PC 18:2_18:2

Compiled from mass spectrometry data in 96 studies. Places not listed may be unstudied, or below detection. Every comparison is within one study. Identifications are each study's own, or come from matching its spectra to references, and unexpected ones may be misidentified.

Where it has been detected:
• blood plasma (Homo sapiens); 20 studies
• blood plasma (Mus musculus); 8 studies
• liver (Mus musculus); 7 studies
• heart (Mus musculus); 5 studies
• blood serum (Mus musculus); 5 studies
• blood serum (Homo sapiens); 4 studies
• feces (Homo sapiens); 4 studies
• cecal contents (Mus musculus); 3 studies
• PANC-1 cells (Homo sapiens); 2 studies
• MIA PaCa-2 cells (Homo sapiens); 2 studies
• ear skin (Mus musculus); 2 studies
• feces (Mus musculus); 2 studies
• bone marrow-derived macrophages (Mus musculus); 2 studies
• basal ganglia (Mus musculus); 2 studies
• cerebellum (Mus musculus); 2 studies
• cerebral cortex (Mus musculus); 2 studies
• hippocampus (Mus musculus); 2 studies
• hypothalamus (Mus musculus); 2 studies
• medulla (Mus musculus); 2 studies
• midbrain (Mus musculus); 2 studies
• olfactory bulb (Mus musculus); 2 studies
• pons (Mus musculus); 2 studies
• thalamus (Mus musculus); 2 studies
• colon contents (Mus musculus); 2 studies
• right ventricle (Rattus norvegicus); 2 studies
• blood plasma (Rattus norvegicus); 2 studies
• aerial parts (Arabidopsis thaliana); 1 study
• shoot (Arabidopsis thaliana); 1 study
• skeletal muscle (Bos taurus); 1 study
• skeletal muscle (Danio rerio); 1 study
• head (Drosophila melanogaster); 1 study
• whole body (Haemonchus contortus); 1 study
• pancreas (Homo sapiens); 1 study
• dried blood spots (Homo sapiens); 1 study
• tongue (Homo sapiens); 1 study
• liver (Homo sapiens); 1 study
• dedifferentiated liposarcoma cells (Homo sapiens); 1 study
• jejunum lumen (Homo sapiens); 1 study
• bone (Homo sapiens); 1 study
• blood (Homo sapiens); 1 study
• fallopian tube epithelial cells (Homo sapiens); 1 study
• ovarian cancer cells (Homo sapiens); 1 study
• umbilical cord blood plasma (Homo sapiens); 1 study
• U2OS cells (Homo sapiens); 1 study
• MCF-7 cells (Homo sapiens); 1 study
• T-47D cells (Homo sapiens); 1 study
• A549 cells (Homo sapiens); 1 study
• HT-1080 cells (Homo sapiens); 1 study
• adrenal gland (Mus musculus); 1 study
• brown adipose tissue (Mus musculus); 1 study
• eye (Mus musculus); 1 study
• kidney (Mus musculus); 1 study
• skeletal muscle (Mus musculus); 1 study
• small intestine (Mus musculus); 1 study
• testis (Mus musculus); 1 study
• white adipose tissue (Mus musculus); 1 study
• cecal contents (Mus musculus with Clostridioides difficile); 1 study
• blood plasma (Mus musculus with Plasmodium chabaudi); 1 study
• cecum (Mus musculus with Escherichia coli); 1 study
• cecum (Mus musculus); 1 study
• spleen B cells (Mus musculus); 1 study
• cecal contents (Mus musculus with Eggerthella lenta); 1 study
• large intestine contents (Mus musculus); 1 study
• large intestine contents (Mus musculus with Eggerthella lenta); 1 study
• small intestine contents (Mus musculus); 1 study
• small intestine contents (Mus musculus with Eggerthella lenta); 1 study
• lung (Mus musculus); 1 study
• lung (Mus musculus with Mycobacterium tuberculosis); 1 study
• colon mucosa (Mus musculus); 1 study
• inguinal adipose tissue (Mus musculus); 1 study
• perigonadal adipose tissue (Mus musculus); 1 study
• stomach contents (Mus musculus); 1 study
• proximal small intestine contents (Mus musculus); 1 study
• mid small intestine contents (Mus musculus); 1 study
• distal small intestine contents (Mus musculus); 1 study
• bone marrow myeloid cells (Mus musculus); 1 study
• heart ventricle (Mus musculus); 1 study
• liver tumor (Mus musculus); 1 study
• bronchoalveolar lavage fluid (Mus musculus); 1 study
• gastrocnemius muscle (Mus musculus); 1 study
• cultured cells (Mycoplasma mycoides); 1 study
• white adipose tissue (Myotis lucifugus); 1 study
• aerial parts (Oryza sativa); 1 study
• blood serum (Rattus norvegicus); 1 study
• gastrocnemius muscle (Rattus norvegicus); 1 study
• heart (Rattus norvegicus); 1 study
• kidney (Rattus norvegicus); 1 study
• lung (Rattus norvegicus); 1 study
• liver (Rattus norvegicus); 1 study
• brown adipose tissue (Rattus norvegicus); 1 study
• white adipose tissue (Rattus norvegicus); 1 study
• aerial parts (Solanum melongena); 1 study
• feces (microbial community with Homo sapiens); 1 study

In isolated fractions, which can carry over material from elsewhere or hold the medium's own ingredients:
• skeletal muscle, mitochondria (Homo sapiens); 1 study
• endothelial cells, extracellular vesicles (Mus musculus); 1 study
• skeletal muscle, mitochondria (Mus musculus); 1 study
• blood plasma, lipoprotein fractions (Mus musculus); 1 study
• kidney cortex, mitochondria (Rattus norvegicus); 1 study

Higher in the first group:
• blood plasma of adult male FVB/NJ mice | streptozotocin-induced diabetes (16 weeks) vs non-diabetic vehicle | 1.8x (n=6)
• serum of adult people | Crohn disease vs non-IBD controls | 2.2x (n=20)
• serum of male C57BL/6 STAM-model mice at 4 weeks of age | STZ plus high-fat diet (STAM) vs control at 4 weeks of age | 1.6x (n=5)
• bone marrow-derived macrophages from male C57BL/6J mice | acetylated LDL preload vs untreated | 75x (n=4)
• bone marrow-derived macrophages from male C57BL/6J mice | TLR9 ligand (48 h) vs no ligand, both preloaded with acetylated LDL | 1.6x (n=4)
• bone marrow-derived macrophages from C57BL/6J mice | TLR3 ligand (48 h) vs untreated, wild type | 1.5x (n=3)
• bone marrow-derived macrophages from mice | LPS plus IFNγ vs untreated | 3.9x (n=4)
• brown adipose tissue of 8-10 week old male C57BL/6J mice | Fads2 knockout vs wild type | 1.6x (n=3)
• eye of 8-10 week old male C57BL/6J mice | Fads2 knockout vs wild type | 2.2x (n=3)
• stool of people with primary Clostridioides difficile infection | week 4 vs week 1 after diagnosis | 1.5x (n=36)
• kidney of 8-10 week old male C57BL/6J mice | Fads2 knockout vs wild type | 1.9x (n=3)
• liver of 8-10 week old male C57BL/6J mice | Fads2 knockout vs wild type | 1.5x (n=3)
• liver of pregnant mice at gestational day 17 | LPS (5 h) vs vehicle | 1.6x (n=7)
• human MCF-7 breast cancer cells | giredestrant (7 days) vs DMSO | 1.6x (n=4)
• human MCF-7 breast cancer cells | giredestrant plus palbociclib (7 days) vs DMSO | 1.7x (n=4)
• right ventricular free wall of adult male rats | SC144 vs vehicle, both in monocrotaline rats | 1.6x (n=10)
• skeletal muscle of 8-10 week old male C57BL/6J mice | Fads2 knockout vs wild type | 2.3x (n=3)
• human T-47D breast cancer cells | palbociclib (200 nM, 7 days) vs DMSO | 1.8x (n=4)
• human T-47D breast cancer cells | giredestrant plus palbociclib (7 days) vs DMSO | 2.2x (n=4)
• testis of 8-10 week old male C57BL/6J mice | Fads2 knockout vs wild type | 12x (n=3)

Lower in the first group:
• blood plasma of 26-week-old female mice | alkylglycerol diet vs standard chow, in dilated cardiomyopathy | 2.1x (n=7)
• blood plasma of 26-week-old female mice | alkylglycerol diet vs standard chow, in non-transgenic mice | 2.7x (n=11)
• blood plasma of 26-week-old male mice | alkylglycerol diet vs standard chow, in dilated cardiomyopathy | 2.4x (n=8)
• blood plasma of adult human donors | diabetic kidney disease vs healthy control | 2.2x (n=15)
• serum from older men | diabetes vs non-diabetic controls | 1.9x (n=5)
• bone marrow-derived macrophages from male C57BL/6J mice | TLR4 ligand (48 h) vs no ligand, both preloaded with acetylated LDL | 1.6x (n=4)
• bone marrow-derived macrophages from C57BL/6J mice | TLR2 ligand (48 h) vs untreated | 1.6x (n=4)
• bone marrow-derived macrophages from C57BL/6J mice | TLR7 ligand (48 h) vs untreated | 1.7x (n=4)
• bone marrow-derived macrophages from C57BL/6J mice | TLR9 ligand (48 h) vs untreated | 1.6x (n=4)
• bone marrow-derived macrophages from C57BL/6J mice, wild-type | TLR4 ligand vs untreated | 1.6x (n=4)
• bone marrow-derived macrophages from C57BL/6J mice, IFNAR knockout | TLR4 ligand plus interferon-gamma vs untreated, in IFNAR knockout cells | 1.7x (n=4)
• caecal contents of adult male conventional C57BL/6J mice | restraint stress (collected 45 min later) vs naive | 3.3x (n=7)
• caecal contents of adult male colonized germ-free C57BL/6J mice | restraint stress (collected 45 min later) vs naive | 3.5x (n=7)
• dried blood spots from older men | diabetes vs non-diabetic controls | 1.9x (n=5)
• liver of adult male mice | chronic 10% CCl4 vs olive oil control | 2.2x (n=6)
• right ventricular free wall of adult male rats | monocrotaline with vehicle vs control | 3.2x (n=10)
• upper-ground parts of 17-day-old Arabidopsis thaliana Col-0 plants grown on agar plates | heat stress (38 °C, 1 day) vs control (22 °C) | 1.7x (n=3)